Dctn3l1, Dynactin 3-like 1 in Rattus norvegicus

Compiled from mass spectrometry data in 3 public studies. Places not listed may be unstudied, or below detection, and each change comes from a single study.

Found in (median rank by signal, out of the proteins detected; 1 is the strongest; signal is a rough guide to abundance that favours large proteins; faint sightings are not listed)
  INS-1E cells	no. 1100 of 2500 (1 study)
  NR8383 cells	no. 1800 of 6000 (1 study)
  bone marrow mesenchymal stromal cells	no. 2400 of 7300 (1 study)